Sus scrofa Hepatic nuclear factor 1 (HNF1A)

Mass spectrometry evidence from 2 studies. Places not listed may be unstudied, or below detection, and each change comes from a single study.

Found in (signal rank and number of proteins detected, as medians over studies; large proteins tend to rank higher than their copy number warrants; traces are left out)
• duodenum	#2300 of 3500 (1 study)
• jejunum	#2300 of 3500 (1 study)
• pancreas	#4000 of 6000 (1 study)